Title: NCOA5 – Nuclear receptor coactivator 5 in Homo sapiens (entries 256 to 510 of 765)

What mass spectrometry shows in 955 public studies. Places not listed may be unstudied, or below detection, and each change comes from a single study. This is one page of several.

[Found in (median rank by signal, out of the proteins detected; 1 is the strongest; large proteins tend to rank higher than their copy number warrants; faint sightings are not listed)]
HFFF-TERT fibroblasts (Homo sapiens with Human betaherpesvirus 5) [no. 2100 of 7000 (2 studies, 2100 to 2200)]
HCT-15 cells [no. 2000 of 5900 (2 studies, 880 to 3000)]
memory T cells [no. 1900 of 5500 (1 study)]
osteosarcoma cells [no. 2200 of 7100 (1 study)]
Caco-2 cells [no. 1900 of 5200 (5 studies, 1100 to 3000)]
MRC-5 cells (Homo sapiens with Simian adenovirus Y25 with Severe acute respiratory syndrome coronavirus 2) [no. 2000 of 5900 (1 study)]
KCNR cells [no. 2400 of 8700 (1 study)]
SNU-387 cells [no. 2000 of 6300 (2 studies, 1900 to 2200)]
NALM-6 cells [no. 2300 of 8100 (1 study)]
LS174T cells [no. 2000 of 6000 (1 study)]
OCI-AML2 cells [no. 1900 of 5200 (2 studies, 1700 to 2000)]
MDA-MB-231 cells [no. 1800 of 4700 (33 studies, middle half 1500 to 2100)]
HBLAK cells [no. 1300 of 2400 (1 study)]
NT2 cells [no. 2000 of 6100 (2 studies, 1100 to 2900)]
soleus muscle [no. 2000 of 5800 (1 study)]
MM.1S cells [no. 2000 of 5600 (8 studies, middle half 1600 to 2200)]
NLF cells [no. 1600 of 3600 (1 study)]
SKM-1 cells [no. 2000 of 6000 (1 study)]
NCI-H1650 cells [no. 1500 of 3300 (1 study)]
cerebral organoids [no. 2000 of 6100 (7 studies, 1500 to 3200)]
MCF-7 cells [no. 2000 of 5600 (24 studies, middle half 1800 to 2400)]
UM-UC-3 cells [no. 1900 of 5200 (1 study)]
KG-1 cells [no. 2000 of 6000 (1 study)]
HLE-B3 cells [no. 1800 of 4600 (1 study)]
PC-3 cells [no. 2100 of 6400 (9 studies, middle half 1900 to 3100)]
LNCaP cells [no. 2000 of 6000 (7 studies, 890 to 3300)]
MV4-11 cells [no. 2100 of 6300 (6 studies, 1700 to 2700)]
gastric cancer cell lines [no. 2300 of 7500 (1 study)]
breast cell lines [no. 1300 of 2300 (1 study)]
RKO cells [no. 1900 of 5200 (9 studies, middle half 1600 to 2000)]
MRC-5 cells [no. 2000 of 5900 (1 study)]
stem cell-derived cerebral organoids [no. 2000 of 5600 (1 study)]
Calu-3 cells (Homo sapiens with Severe acute respiratory syndrome coronavirus 2) [no. 2300 of 7400 (4 studies, 1800 to 2900)]
LM2 cells [no. 2300 of 7400 (1 study)]
intermediate monocytes [no. 1700 of 4100 (1 study)]
NCI-H2030 cells [no. 2000 of 5600 (2 studies)]
HaCaT cells [no. 1700 of 3900 (7 studies, 860 to 2700)]
Hs 578T cells [no. 2000 of 5600 (2 studies, 1400 to 2600)]
PL-21 cells [no. 2000 of 5700 (1 study)]
LGG275 astrocytoma cells [no. 2000 of 5300 (1 study)]
SNU-423 cells [no. 2200 of 6600 (1 study)]
leukemic stem/progenitor cells [no. 2400 of 7800 (1 study)]
NT2-D1 cells [no. 1900 of 4800 (1 study)]
HCT116 cells [no. 2000 of 5700 (29 studies, middle half 1900 to 2300)]
HPAC cells [no. 2100 of 6100 (1 study)]
PeTa cells [no. 1600 of 3700 (1 study)]
exocrine pancreas [no. 2100 of 5800 (2 studies, 1800 to 2400)]
naive T cells [no. 2000 of 5400 (1 study)]
ACH-3P cells [no. 1400 of 2600 (1 study)]
peripheral blood leukocytes [no. 1700 of 4100 (1 study)]
HBEC3-KT cells [no. 1900 of 4600 (1 study)]
SaOS-2 cells [no. 2000 of 5400 (2 studies, 490 to 3500)]
H1299 cells [no. 2100 of 5900 (2 studies)]
iPSC-derived astrocytes [no. 2300 of 6800 (4 studies, 1900 to 2500)]
A549 cells [no. 2200 of 6300 (20 studies, middle half 1800 to 2600)]
iPSC-derived microglia [no. 2300 of 6700 (2 studies, 2000 to 2500)]
A673 cells [no. 2100 of 5900 (2 studies)]
cancer cell lines [no. 2300 of 6900 (2 studies, 1800 to 2800)]
SW480 and SW620 cells [no. 1700 of 3700 (1 study)]
brain [no. 2000 of 5100 (3 studies, 1200 to 3400)]
SW1463 cells [no. 2600 of 8600 (1 study)]
OCI-AML5 cells [no. 2100 of 5900 (1 study)]
DU145 cells [no. 2200 of 6200 (2 studies, 1900 to 2500)]
OECM-1 cells [no. 2300 of 6700 (1 study)]
colon organoids [no. 2400 of 7500 (1 study)]
stem cell-derived islets [no. 1900 of 4700 (1 study)]
SK-MEL-239 cells [no. 1900 of 4700 (1 study)]
CuFi-5 cells [no. 1700 of 3700 (1 study)]
CD3+ T cells [no. 1600 of 3100 (1 study)]
MEG-01 cells [no. 2400 of 7300 (2 studies, 2000 to 2800)]
H441 cells [no. 2500 of 7600 (3 studies, 1600 to 2600)]
peripheral blood mononuclear cells [no. 2200 of 6100 (4 studies, 370 to 3000)]
differentiated neurons [no. 1600 of 3200 (1 study)]
skeletal muscle fibers [no. 1600 of 3200 (1 study)]
H460 cells [no. 2000 of 4800 (2 studies, 1900 to 2000)]
neuroepithelial stem cells [no. 1600 of 3200 (1 study)]
GAMG cells [no. 2400 of 7000 (2 studies, 2200 to 2600)]
iPSC-derived cardiac cells [no. 2400 of 6800 (1 study)]
giant cell tumor of bone cells [no. 2400 of 7000 (1 study)]
brain organoids (Homo sapiens with Oropouche virus) [no. 2100 of 5200 (1 study)]
pancreatic stellate cells [no. 1900 of 4200 (1 study)]
Hep3B2.1-7 cells [no. 2300 of 6600 (1 study)]
SW1990 cells [no. 2400 of 7000 (1 study)]
articular chondrocytes [no. 2400 of 7200 (1 study)]
UT-7 cells [no. 2200 of 5900 (1 study)]
gingival fibroblasts (Homo sapiens with Human alphaherpesvirus 1) [no. 2100 of 5200 (1 study)]
glioblastoma cells [no. 2300 of 6400 (5 studies, 1900 to 3300)]
luminal progenitor cells [no. 2200 of 5800 (1 study)]
MCF10A cells [no. 2300 of 6300 (7 studies, 1500 to 3800)]
A549 cells (Homo sapiens with Simian adenovirus Y25 with Severe acute respiratory syndrome coronavirus 2) [no. 2300 of 6400 (1 study)]
A431 cells [no. 2600 of 7900 (3 studies, 1200 to 2600)]
CD8+ CAR-T cells [no. 2300 of 6400 (1 study)]
KG-1a cells [no. 2200 of 6000 (1 study)]
mesenchymal stem cells [no. 2400 of 6900 (2 studies, 2100 to 2700)]
Mono-Mac-6 cells [no. 2300 of 6000 (1 study)]
PLB-985 cells [no. 2200 of 5900 (1 study)]
BxPC-3 cells [no. 1700 of 3400 (2 studies)]
N/TERT keratinocytes [no. 2000 of 4700 (1 study)]
lung tumor [no. 2400 of 6600 (3 studies, 2000 to 2800)]
IMR-32 cells [no. 1600 of 3200 (1 study)]
pluripotent stem cells [no. 2200 of 5600 (1 study)]
A549 cells (Homo sapiens with Influenza A virus) [no. 2500 of 7100 (4 studies, 1200 to 3600)]
HD-MB03 cells [no. 1900 of 4300 (2 studies, 1700 to 2100)]
CD4+CCR6+ T cells [no. 2100 of 5000 (1 study)]
glioblastoma stem cells [no. 1600 of 2900 (2 studies, 1100 to 2100)]
HFFF2 cells (Homo sapiens with Human betaherpesvirus 5) [no. 2400 of 6800 (1 study)]
SKOV3-IP1 cells [no. 2300 of 6300 (1 study)]
brainstem organoids [no. 1600 of 3000 (1 study)]
RC-K8 cells [no. 2600 of 7800 (1 study)]
HaCaT cells (Homo sapiens with Human alphaherpesvirus 1) [no. 2300 of 5800 (1 study)]
melanoma [no. 2300 of 6100 (2 studies, 1900 to 2800)]
lung [no. 2500 of 7300 (4 studies, 1700 to 2700)]
astrocytes (Homo sapiens with Human immunodeficiency virus 1 with Severe acute respiratory syndrome coronavirus 2) [no. 2200 of 5600 (1 study)]
Ewing sarcoma xenograft tumors (Homo sapiens with Mus musculus) [no. 2200 of 5600 (1 study)]
HEL cells [no. 2200 of 5500 (1 study)]
HPAF-II cells [no. 1800 of 3800 (2 studies, 1800 to 1900)]
H1975 cells [no. 1600 of 3000 (1 study)]
A549-ACE2 cells [no. 2300 of 5700 (3 studies, 1700 to 2900)]
1BR3-hTERT cells [no. 2600 of 7400 (1 study)]
MOLT-16 cells [no. 1800 of 3400 (1 study)]
CaOV3 cells [no. 2100 of 5000 (1 study)]
NCI-H292 cells [no. 2300 of 6000 (1 study)]
AC16 cells [no. 2500 of 6500 (2 studies, 1800 to 3100)]
K562 cells [no. 2500 of 6900 (16 studies, middle half 1900 to 2800)]
bladder cancer cell lines [no. 2100 of 4900 (1 study)]
internal thoracic artery endothelial cells [no. 1700 of 3000 (1 study)]
HPNE cells [no. 2200 of 4900 (1 study)]
ARPE-19 cells [no. 2500 of 6600 (2 studies, 2000 to 3000)]
MDA-MB-468 cells [no. 2400 of 6200 (4 studies, 2100 to 2800)]
143B cells [no. 2100 of 4500 (1 study)]
THP-1 cells (Homo sapiens with Semliki Forest virus) [no. 2200 of 4900 (1 study)]
bone marrow leukemic blasts [no. 1400 of 2200 (1 study)]
Ramos cells [no. 2100 of 4500 (3 studies, 2000 to 2300)]
kidney tubular epithelial cells [no. 3000 of 9200 (1 study)]
WM239A cells [no. 2600 of 7200 (1 study)]
hTERT RPE-1 cells [no. 2700 of 7800 (2 studies, 2500 to 3000)]
SET-2 cells [no. 2400 of 5900 (1 study)]
breast [no. 2500 of 6600 (2 studies, 1500 to 3600)]
NB4 cells [no. 2200 of 4900 (2 studies)]
HUVEC [no. 2500 of 6500 (5 studies, 1700 to 3600)]
MKL-1 cells (Homo sapiens with Merkel cell polyomavirus) [no. 2000 of 3900 (1 study)]
A549-ACE2 cells (Homo sapiens with Severe acute respiratory syndrome coronavirus 2) [no. 2400 of 5700 (3 studies, 1500 to 2800)]
MM6 cells [no. 2400 of 5900 (1 study)]
GP2d cells [no. 2500 of 6200 (1 study)]
NB1 cells [no. 2900 of 8300 (2 studies, 2500 to 3300)]
A1847 cells [no. 2100 of 4400 (1 study)]
THP-1 macrophages [no. 2300 of 5500 (6 studies, 1800 to 3800)]
Panc-1 cells [no. 2600 of 6600 (5 studies, 2000 to 3400)]
H1688 cells [no. 1500 of 2200 (1 study)]
ovarian carcinoma [no. 2100 of 4400 (1 study)]
melanoma tumor [no. 1700 of 2700 (1 study)]
low-grade serous ovarian cancer cells [no. 1800 of 3400 (1 study)]
HCCLM3 cells [no. 2400 of 5800 (1 study)]
prostate [no. 2200 of 4700 (2 studies, 1700 to 2600)]
astrocytes (Homo sapiens with Severe acute respiratory syndrome coronavirus 2) [no. 2400 of 5600 (1 study)]
A549-hACE2 cells (Homo sapiens with Severe acute respiratory syndrome coronavirus 2) [no. 2600 of 6700 (1 study)]
prostate tumor orthograft (Homo sapiens with Mus musculus) [no. 1700 of 2700 (1 study)]
MEL202 R625G-DEG cells [no. 2900 of 7900 (1 study)]
SW48 cells [no. 1900 of 3400 (1 study)]
limbal epithelial stem cells [no. 2100 of 4100 (1 study)]
MOLM-13 cells [no. 2500 of 5800 (3 studies, 1900 to 3000)]
EOL-1 cells [no. 2500 of 5900 (1 study)]
skin [no. 2400 of 5200 (3 studies, 2300 to 3300)]
ML-2 cells [no. 2500 of 5800 (1 study)]
triple-negative breast cancer cells [no. 1600 of 2300 (1 study)]
OCI cells [no. 1800 of 2900 (1 study)]
fibroblasts (Homo sapiens with Murine respirovirus) [no. 2800 of 7300 (1 study)]
pleura [no. 2400 of 5500 (1 study)]
tonsil [no. 2300 of 5000 (1 study)]
conventional CD4+ T cells [no. 1800 of 3000 (1 study)]
A549-hACE2 cells [no. 2700 of 6700 (1 study)]
monocyte-derived macrophages [no. 2500 of 5800 (3 studies, 1700 to 3100)]
tumor pericytes [no. 2500 of 5600 (1 study)]
pancreatic tumor [no. 3000 of 8200 (2 studies, 2800 to 3200)]
iPSC-derived retinal pigment epithelium [no. 2900 of 7600 (1 study)]
T cells [no. 2000 of 3700 (5 studies, 1300 to 2200)]
BT40 cells [no. 2300 of 4600 (1 study)]
SK-BR-3 cells [no. 2500 of 5700 (2 studies, 2400 to 2600)]
patient-derived tumoroids [no. 2700 of 6600 (1 study)]
MUTZ-3 cells [no. 2200 of 4200 (1 study)]
endothelial cells [no. 2200 of 4300 (1 study)]
DLD-1 cells [no. 2100 of 3800 (9 studies, middle half 1400 to 2300)]
DKFZ-BT66 cells [no. 2500 of 5700 (1 study)]
SCC13 cells [no. 2200 of 4400 (1 study)]
LM3 cells [no. 2400 of 5300 (1 study)]
U2OS cells [no. 2700 of 6500 (14 studies, middle half 1800 to 2900)]
umbilical vein endothelial cells [no. 2600 of 5900 (3 studies, 2500 to 3200)]
fibroblasts (Homo sapiens with Human betaherpesvirus 5) [no. 2800 of 6900 (1 study)]
bone marrow mesenchymal stem cells [no. 2500 of 5500 (2 studies, 2300 to 2700)]
AGS cells [no. 2400 of 5300 (3 studies, 2200 to 3700)]
osteoblasts [no. 2800 of 7100 (1 study)]
liver spheroids [no. 2600 of 5900 (1 study)]
glioma stem cells [no. 3100 of 8500 (2 studies, 2900 to 3400)]
kidney [no. 2300 of 4500 (3 studies, 1900 to 2800)]
liver sinusoidal endothelial cells [no. 2800 of 6800 (1 study)]
A549 cells (Homo sapiens with Severe acute respiratory syndrome coronavirus 2) [no. 2300 of 4500 (3 studies, 1700 to 2400)]
22Rv1 cells [no. 2400 of 5200 (7 studies, 750 to 3700)]
BT-474 cells [no. 2600 of 5800 (4 studies, 1300 to 3800)]
HEK293T cells (Homo sapiens with Severe acute respiratory syndrome coronavirus 2) [no. 2500 of 5200 (1 study)]
CD8+ T cell clones [no. 1800 of 2800 (1 study)]
ME-1 cells [no. 2600 of 5800 (1 study)]
AMO-1 cells [no. 2100 of 3900 (2 studies, 1600 to 2700)]
dermal fibroblasts [no. 2600 of 5800 (7 studies, 1700 to 4000)]
epidermis [no. 1700 of 2600 (1 study)]
midbrain organoids [no. 2700 of 6300 (1 study)]
iPSC-derived midbrain progenitor cells [no. 2800 of 6700 (1 study)]
esophagus [no. 2600 of 5900 (2 studies, 2200 to 3100)]
VL-17A cells [no. 2700 of 6100 (1 study)]
nasal mucosa [no. 2200 of 4000 (1 study)]
cerebellum [no. 2100 of 3800 (2 studies, 2000 to 2200)]
Capan-2 cells [no. 2400 of 4900 (1 study)]
ovarian clear cell carcinoma cells [no. 2700 of 6100 (1 study)]
PNT1A cells [no. 2500 of 5300 (1 study)]
AsPC-1 cells [no. 2500 of 5300 (2 studies, 2300 to 2800)]
jejunal enteroids [no. 2900 of 6700 (1 study)]
HT-1080 cells [no. 2500 of 5000 (5 studies, 1800 to 3000)]
SK-N-BE(2) cells [no. 2800 of 6600 (2 studies, 1300 to 4300)]
HFF-1 cells [no. 3000 of 7200 (2 studies, 2700 to 3200)]
nasal epithelium ALI culture [no. 2300 of 4300 (1 study)]
regulatory T cells [no. 1900 of 3100 (1 study)]
cultured cancer cells [no. 3200 of 8300 (1 study)]
nasal epithelium ALI culture (Homo sapiens with Severe acute respiratory syndrome coronavirus 2) [no. 2300 of 4300 (1 study)]
pericytes [no. 2800 of 6500 (1 study)]
amniotic fluid cells [no. 1800 of 2700 (1 study)]
organotypic epidermis [no. 2900 of 6700 (1 study)]
WPMY-1 cells [no. 2000 of 3100 (1 study)]
colon [no. 2400 of 4800 (3 studies, 1100 to 2500)]
MCF7-TR cells [no. 2000 of 3100 (1 study)]
iPSC-derived astrocytes (Homo sapiens with JC polyomavirus) [no. 3100 of 7600 (1 study)]
skin fibroblasts [no. 2400 of 4500 (5 studies, 160 to 3900)]
MIA PaCa-2 cells [no. 2800 of 6100 (8 studies, middle half 2200 to 3300)]
synovial membrane [no. 3000 of 7000 (1 study)]
low-density neutrophils [no. 2000 of 3100 (1 study)]
induced regulatory T cells [no. 2100 of 3500 (1 study)]
iPSC-derived cardiomyocyte differentiation culture [no. 2400 of 4400 (1 study)]
keratinocytes [no. 2300 of 4200 (3 studies, 1600 to 3000)]
DKFZ-BT40 cells [no. 2700 of 5600 (1 study)]
Panc 10.05 cells [no. 2700 of 5500 (1 study)]
iPSC-derived macrophages [no. 3100 of 7200 (2 studies, 2800 to 3400)]
HepAD38 cells [no. 2400 of 4400 (1 study)]
rectal cancer [no. 2300 of 4000 (1 study)]
cancer-associated fibroblasts [no. 3000 of 6700 (2 studies, 2500 to 3400)]
jejunal mucosa [no. 2900 of 6400 (1 study)]
HFFF2 cells [no. 3000 of 6700 (1 study)]
adrenal gland [no. 3000 of 6900 (2 studies, 2100 to 4000)]
A549-ACE2 cells (Homo sapiens with Severe acute respiratory syndrome-related coronavirus) [no. 2800 of 5700 (1 study)]
liver metastasis [no. 3100 of 7000 (1 study)]
epithelial cells [no. 2000 of 2900 (1 study)]
kidney tubulointerstitium [no. 3000 of 6800 (1 study)]
microglia [no. 3100 of 7200 (1 study)]
colorectal tumor [no. 3300 of 8000 (2 studies, 3300 to 3400)]
HFF-1 cells (Homo sapiens with Human betaherpesvirus 5) [no. 2600 of 5100 (1 study)]
MCF7 and T47D cells [no. 3200 of 7400 (1 study)]
Huh7 xenograft tumor (Homo sapiens with Mus musculus) [no. 2500 of 4400 (1 study)]
LN-229 cells [no. 2000 of 2900 (1 study)]